A0A3Q1ME08 Uncharacterized protein, Bos taurus

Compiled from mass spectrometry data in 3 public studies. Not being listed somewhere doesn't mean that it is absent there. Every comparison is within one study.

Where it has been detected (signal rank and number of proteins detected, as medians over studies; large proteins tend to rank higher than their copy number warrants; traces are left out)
- skeletal muscle  #120 of 250 (1 study)
- longissimus thoracis muscle  #190 of 600 (1 study)
- myoblasts  #2000 of 4800 (1 study)

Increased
- conventional differentiation medium vs undifferentiated myoblasts in myoblast medium [primary bovine myoblast lines derived from skeletal muscle and expanded in culture]: 1.9-fold (n=2)